== Zea mays LOC100282037, PsbP domain-containing protein ==

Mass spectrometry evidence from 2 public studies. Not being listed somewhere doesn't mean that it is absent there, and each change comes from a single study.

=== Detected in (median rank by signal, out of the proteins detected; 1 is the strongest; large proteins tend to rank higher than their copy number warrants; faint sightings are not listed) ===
* leaf  #310 of 1500 (2 studies, 140 to 480)

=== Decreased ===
* low nitrogen (10% N) vs high nitrogen (100% N) — leaves of popcorn inbred line P2 (high nitrogen use efficiency) at V6 stage — 3.1-fold (n=3)
* low nitrogen (10% N) vs high nitrogen (100% N) — leaves of popcorn inbred line L80 (low nitrogen use efficiency) at V6 stage — 2.9-fold (n=3)